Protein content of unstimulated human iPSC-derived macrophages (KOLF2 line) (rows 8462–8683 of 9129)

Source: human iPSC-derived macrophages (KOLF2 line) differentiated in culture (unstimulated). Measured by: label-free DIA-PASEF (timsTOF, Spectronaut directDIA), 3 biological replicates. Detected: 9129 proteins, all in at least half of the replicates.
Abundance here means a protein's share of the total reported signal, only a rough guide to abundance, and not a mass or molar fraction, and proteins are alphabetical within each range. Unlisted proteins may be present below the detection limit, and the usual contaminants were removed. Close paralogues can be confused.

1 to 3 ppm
- ABL2 – Tyrosine-protein kinase ABL2 [P42684]
- ABLIM2 – Actin-binding LIM protein 2 [Q6H8Q1]
- ABTB3 – Ankyrin repeat- and BTB/POZ domain-containing protein 3 [A6QL63]
- ADAMTS1 – A disintegrin and metalloproteinase with thrombospondin motifs 1 [Q9UHI8]
- ADAMTS20 – A disintegrin and metalloproteinase with thrombospondin motifs 20 [P59510]
- ADAMTS4 – A disintegrin and metalloproteinase with thrombospondin motifs 4 [O75173]
- ADCY4 – Adenylate cyclase type 4 [Q8NFM4]
- ADGRA2 – Adhesion G protein-coupled receptor A2 [Q96PE1]
- ADGRG1 – Adhesion G-protein coupled receptor G1 [Q9Y653]
- ADGRG3 – Adhesion G protein-coupled receptor G3 [Q86Y34]
- ADNP2 – Activity-dependent neuroprotector homeobox protein 2 [Q6IQ32]
- AGO4 – Protein argonaute-4 [Q9HCK5]
- ALDH5A1 – Succinate-semialdehyde dehydrogenase, mitochondrial [P51649]
- ALPK1 – Alpha-protein kinase 1 [Q96QP1]
- ALPL – Alkaline phosphatase, tissue-nonspecific isozyme [P05186]
- AMT – Aminomethyltransferase, mitochondrial [P48728]
- ANKRD39 – Ankyrin repeat domain-containing protein 39 [Q53RE8]
- APBB3 – Amyloid-beta A4 precursor protein-binding family B member 3 [O95704]
- APC – Adenomatous polyposis coli protein [P25054]
- APOL6 – Apolipoprotein L6 [Q9BWW8]
- AQP9 – Aquaporin-9 [O43315]
- ARHGAP19 – Rho GTPase-activating protein 19 [Q14CB8]
- ARHGEF17 – Rho guanine nucleotide exchange factor 17 [Q96PE2]
- ARL13B – ADP-ribosylation factor-like protein 13B [Q3SXY8]
- ASB13 – Ankyrin repeat and SOCS box protein 13 [Q8WXK3]
- ASB7 – Ankyrin repeat and SOCS box protein 7 [Q9H672]
- ATF1 – Cyclic AMP-dependent transcription factor ATF-1 [P18846]
- ATP6V1E2 – V-type proton ATPase subunit E 2 [Q96A05]
- BCL9L – B-cell CLL/lymphoma 9-like protein [Q86UU0]
- BEND3 – BEN domain-containing protein 3 [Q5T5X7]
- BNIP3 – BCL2/adenovirus E1B 19 kDa protein-interacting protein 3 [Q12983]
- BOD1 – Biorientation of chromosomes in cell division protein 1 [Q96IK1]
- BTG1 – Protein BTG1 [P62324]
- C1S – Complement C1s subcomponent [P09871]
- CACHD1 – VWFA and cache domain-containing protein 1 [Q5VU97]
- CASTOR1 – Cytosolic arginine sensor for mTORC1 subunit 1 [Q8WTX7]
- CCDC126 – Coiled-coil domain-containing protein 126 [Q96EE4]
- CCDC59 – Thyroid transcription factor 1-associated protein 26 [Q9P031]
- CCDC71 – Coiled-coil domain-containing protein 71 [Q8IV32]
- CCDC8 – Coiled-coil domain-containing protein 8 [Q9H0W5]
- CCP110 – Centriolar coiled-coil protein of 110 kDa [O43303]
- CDC20 – Cell division cycle protein 20 homolog [Q12834]
- CDK5RAP2 – CDK5 regulatory subunit-associated protein 2 [Q96SN8]
- CEACAM8 – Cell adhesion molecule CEACAM8 [P31997]
- CERK – Ceramide kinase [Q8TCT0]
- CFI – Complement factor I [P05156]
- CHD6 – Chromodomain-helicase-DNA-binding protein 6 [Q8TD26]
- CHST9 – Carbohydrate sulfotransferase 9 [Q7L1S5]
- CKAP2 – Cytoskeleton-associated protein 2 [Q8WWK9]
- CLMP – CXADR-like membrane protein [Q9H6B4]
- CMYA5 – Cardiomyopathy-associated protein 5 [Q8N3K9]
- CNTN3 – Contactin-3 [Q9P232]
- COL28A1 – Collagen alpha-1(XXVIII) chain [Q2UY09]
- CPA4 – Carboxypeptidase A4 [Q9UI42]
- CRY2 – Cryptochrome-2 [Q49AN0]
- CSAD – Cysteine sulfinic acid decarboxylase [Q9Y600]
- CTSV – Cathepsin L2 [O60911]
- CYB5D2 – Neuferricin [Q8WUJ1]
- DCAF12 – DDB1- and CUL4-associated factor 12 [Q5T6F0]
- DCLRE1C – Protein artemis [Q96SD1]
- DNAJA4 – DnaJ homolog subfamily A member 4 [Q8WW22]
- DNAJC28 – DnaJ homolog subfamily C member 28 [Q9NX36]
- DPY19L4 – Probable C-mannosyltransferase DPY19L4 [Q7Z388]
- DUSP10 – Dual specificity protein phosphatase 10 [Q9Y6W6]
- E4F1 – Transcription factor E4F1 [Q66K89]
- ENOX2 – Ecto-NOX disulfide-thiol exchanger 2 [Q16206]
- ESRRA – Steroid hormone receptor ERR1 [P11474]
- ETV3 – ETS translocation variant 3 [P41162]
- FBLN1 – Fibulin-1 [P23142]
- FBXW9 – F-box/WD repeat-containing protein 9 [Q5XUX1]
- FGFR1 – Fibroblast growth factor receptor 1 [P11362]
- FOS – Protein c-Fos [P01100]
- FOXJ3 – Forkhead box protein J3 [Q9UPW0]
- FSAF1 – 40S small subunit processome assembly factor 1 [Q8NDD1]
- GADD45A – Growth arrest and DNA damage-inducible protein GADD45 alpha [P24522]
- GBP3 – Guanylate-binding protein 3 [Q9H0R5]
- GPSM1 – G-protein-signaling modulator 1 [Q86YR5]
- GREM1 – Gremlin-1 [O60565]
- GSTA4 – Glutathione S-transferase A4 [O15217]
- GTF2IRD1 – General transcription factor II-I repeat domain-containing protein 1 [Q9UHL9]
- GULP1 – PTB domain-containing engulfment adapter protein 1 [Q9UBP9]
- GXYLT2 – Glucoside xylosyltransferase 2 [A0PJZ3]
- HAGHL – Hydroxyacylglutathione hydrolase-like protein [Q6PII5]
- HAMP – Hepcidin [P81172]
- HAS2 – Hyaluronan synthase 2 [Q92819]
- HS3ST3A1 – Heparan sulfate glucosamine 3-O-sulfotransferase 3A1 [Q9Y663]
- HSD11B1 – 11-beta-hydroxysteroid dehydrogenase 1 [P28845]
- HSFY1 – Heat shock transcription factor, Y-linked [Q96LI6]
- IFT22 – Intraflagellar transport protein 22 homolog [Q9H7X7]
- IFT81 – Intraflagellar transport protein 81 homolog [Q8WYA0]
- IGFALS – Insulin-like growth factor-binding protein complex acid labile subunit [P35858]
- IL1A – Interleukin-1 alpha [P01583]
- IL7R – Interleukin-7 receptor subunit alpha [P16871]
- INPP5A – Inositol polyphosphate-5-phosphatase A [Q14642]
- INSIG2 – Insulin-induced gene 2 protein [Q9Y5U4]
- IRAK2 – Interleukin-1 receptor-associated kinase-like 2 [O43187]
- ITGB3BP – Centromere protein R [Q13352]
- KBTBD4 – Kelch repeat and BTB domain-containing protein 4 [Q9NVX7]
- KCNN4 – Intermediate conductance calcium-activated potassium channel protein 4 [O15554]
- KCTD7 – BTB/POZ domain-containing protein KCTD7 [Q96MP8]
- KIAA0232 – Uncharacterized protein KIAA0232 [Q92628]
- KLHDC7A – Kelch domain-containing protein 7A [Q5VTJ3]
- KLHL8 – Kelch-like protein 8 [Q9P2G9]
- KMT5A – N-lysine methyltransferase KMT5A [Q9NQR1]
- KNOP1 – Lysine-rich nucleolar protein 1 [Q1ED39]
- LILRA3 – Leukocyte immunoglobulin-like receptor subfamily A member 3 [Q8N6C8]
- LRRC3 – Leucine-rich repeat-containing protein 3 [Q9BY71]
- LSAMP – Limbic system-associated membrane protein [Q13449]
- LYSET – Lysosomal enzyme trafficking factor [Q8N6I4]
- MAGEA8 – Melanoma-associated antigen 8 [P43361]
- MAGED4 – Melanoma-associated antigen D4 [Q96JG8]
- MAML2 – Mastermind-like protein 2 [Q8IZL2]
- MBD6 – Methyl-CpG-binding domain protein 6 [Q96DN6]
- MBLAC1 – Metallo-beta-lactamase domain-containing protein 1 [A4D2B0]
- MCRIP2 – MAPK regulated corepressor interacting protein 2 [Q9BUT9]
- MDK – Midkine [P21741]
- MIER3 – Mesoderm induction early response protein 3 [Q7Z3K6]
- MLXIPL – Carbohydrate-responsive element-binding protein [Q9NP71]
- MMP12 – Macrophage metalloelastase [P39900]
- MND1 – Meiotic nuclear division protein 1 homolog [Q9BWT6]
- MROH9 – Maestro heat-like repeat-containing protein family member 9 [Q5TGP6]
- MT1F – Metallothionein-1F [P04733]
- NEIL2 – Endonuclease 8-like 2 [Q969S2]
- NEURL4 – Neuralized-like protein 4 [Q96JN8]
- NFE2L1 – Endoplasmic reticulum membrane sensor NFE2L1 [Q14494]
- NHERF2 – Na(+)/H(+) exchange regulatory cofactor NHE-RF2 [Q15599]
- NOMO1 – BOS complex subunit NOMO1 [Q15155]
- NR2F1 – COUP transcription factor 1 [P10589]
- NR2F6 – Nuclear receptor subfamily 2 group F member 6 [P10588]
- NTM – Neurotrimin [Q9P121]
- NUAK1 – NUAK family SNF1-like kinase 1 [O60285]
- NUMBL – Numb-like protein [Q9Y6R0]
- OTUD5 – OTU domain-containing protein 5 [Q96G74]
- PBX1 – Pre-B-cell leukemia transcription factor 1 [P40424]
- PDE1B – Dual specificity calcium/calmodulin-dependent 3',5'-cyclic nucleotide phosphodiesterase 1B [Q01064]
- PDGFC – Platelet-derived growth factor C [Q9NRA1]
- PHF11 – PHD finger protein 11 [Q9UIL8]
- PKP2 – Plakophilin-2 [Q99959]
- PLA2G12A – Group XIIA secretory phospholipase A2 [Q9BZM1]
- PNMA1 – Paraneoplastic antigen Ma1 [Q8ND90]
- POLE2 – DNA polymerase epsilon subunit 2 [P56282]
- PPP1R3D – Protein phosphatase 1 regulatory subunit 3D [O95685]
- PPP2R3C – Serine/threonine-protein phosphatase 2A regulatory subunit B'' subunit gamma [Q969Q6]
- PRELID3B – PRELI domain containing protein 3B [Q9Y3B1]
- PRKAG2 – 5'-AMP-activated protein kinase subunit gamma-2 [Q9UGJ0]
- PRKCG – Protein kinase C gamma type [P05129]
- PRKRIP1 – PRKR-interacting protein 1 [Q9H875]
- PRR11 – Proline-rich protein 11 [Q96HE9]
- PRR14L – Protein PRR14L [Q5THK1]
- PTPN18 – Tyrosine-protein phosphatase non-receptor type 18 [Q99952]
- PTPRD – Receptor-type tyrosine-protein phosphatase delta [P23468]
- RAD17 – Cell cycle checkpoint protein RAD17 [O75943]
- RBL1 – Retinoblastoma-like protein 1 [P28749]
- RC3H2 – Roquin-2 [Q9HBD1]
- RECQL4 – ATP-dependent DNA helicase Q4 [O94761]
- RELL1 – RELT-like protein 1 [Q8IUW5]
- REPIN1 – DNA-binding protein REPIN1 [Q9BWE0]
- RFPL4A/RFPL4AL1 – Ret finger protein-like 4A [A6NLU0]
- RFX4 – Transcription factor RFX4 [Q33E94]
- RHOBTB3 – Rho-related BTB domain-containing protein 3 [O94955]
- RLIG1 – RNA ligase 1 [Q8N999]
- RNASEH1 – Ribonuclease H1 [O60930]
- RNF144B – E3 ubiquitin-protein ligase RNF144B [Q7Z419]
- RNF223 – RING finger protein 223 [E7ERA6]
- RPGR – X-linked retinitis pigmentosa GTPase regulator [Q92834]
- SDC4 – Syndecan-4 [P31431]
- SELENOP – Selenoprotein P [P49908]
- SEMA3D – Semaphorin-3D [O95025]
- SERF2 – Small EDRK-rich factor 2 [P84101]
- SH2B1 – SH2B adapter protein 1 [Q9NRF2]
- SHISA6 – Protein shisa-6 [Q6ZSJ9]
- SHROOM2 – Protein Shroom2 [Q13796]
- SIGIRR – Single Ig IL-1-related receptor [Q6IA17]
- SLC22A23 – Solute carrier family 22 member 23 [A1A5C7]
- SLC35D1 – Nucleotide sugar transporter SLC35D1 [Q9NTN3]
- SLC36A4 – Neutral amino acid uniporter 4 [Q6YBV0]
- SLC43A1 – Large neutral amino acids transporter small subunit 3 [O75387]
- SLC9A7 – Sodium/hydrogen exchanger 7 [Q96T83]
- SMIM19 – Small integral membrane protein 19 [Q96E16]
- SNCG – Gamma-synuclein [O76070]
- SNRK – SNF-related serine/threonine-protein kinase [Q9NRH2]
- SNX19 – Sorting nexin-19 [Q92543]
- SORCS2 – VPS10 domain-containing receptor SorCS2 [Q96PQ0]
- SPIN4 – Spindlin-4 [Q56A73]
- SPRY1 – Protein sprouty homolog 1 [O43609]
- SRSF8 – Serine/arginine-rich splicing factor 8 [Q9BRL6]
- SSH2 – Protein phosphatase Slingshot homolog 2 [Q76I76]
- ST3GAL5 – Lactosylceramide alpha-2,3-sialyltransferase [Q9UNP4]
- STARD5 – StAR-related lipid transfer protein 5 [Q9NSY2]
- STBD1 – Starch-binding domain-containing protein 1 [O95210]
- STEAP4 – Metalloreductase STEAP4 [Q687X5]
- STRA6 – Receptor for retinol uptake STRA6 [Q9BX79]
- SUSD2 – Sushi domain-containing protein 2 [Q9UGT4]
- TAF1C – TATA box-binding protein-associated factor RNA polymerase I subunit C [Q15572]
- TFDP2 – Transcription factor Dp-2 [Q14188]
- TFE3 – Transcription factor E3 [P19532]
- TH – Tyrosine 3-monooxygenase [P07101]
- THSD4 – Thrombospondin type-1 domain-containing protein 4 [Q6ZMP0]
- TKTL1 – Transketolase-like protein 1 [P51854]
- TMEM39B – Transmembrane protein 39B [Q9GZU3]
- TNF – Tumor necrosis factor [P01375]
- TNFRSF11B – Tumor necrosis factor receptor superfamily member 11B [O00300]
- TNFSF15 – Tumor necrosis factor ligand superfamily member 15 [O95150]
- TNKS2 – Poly [ADP-ribose] polymerase tankyrase-2 [Q9H2K2]
- TSEN2 – tRNA-splicing endonuclease subunit Sen2 [Q8NCE0]
- TSPOAP1 – Peripheral-type benzodiazepine receptor-associated protein 1 [O95153]
- TTC12 – Tetratricopeptide repeat protein 12 [Q9H892]
- TTC14 – Tetratricopeptide repeat protein 14 [Q96N46]
- TTC33 – Tetratricopeptide repeat protein 33 [Q6PID6]
- USP6NL – USP6 N-terminal-like protein [Q92738]
- ZBTB1 – Zinc finger and BTB domain-containing protein 1 [Q9Y2K1]
- ZBTB47 – Zinc finger and BTB domain-containing protein 47 [Q9UFB7]
- ZDBF2 – DBF4-type zinc finger-containing protein 2 [Q9HCK1]
- ZNF131 – Zinc finger protein 131 [P52739]
- ZNF197 – Zinc finger protein 197 [O14709]
- ZNF292 – Zinc finger protein 292 [O60281]
- ZNF320 – Zinc finger protein 320 [A2RRD8]
- ZNF689 – Zinc finger protein 689 [Q96CS4]
- ZNF703 – Zinc finger protein 703 [Q9H7S9]
- ZNF780A – Zinc finger protein 780A [O75290]
- ZSCAN21 – Zinc finger and SCAN domain-containing protein 21 [Q9Y5A6]
- ZZZ3 – ZZ-type zinc finger-containing protein 3 [Q8IYH5]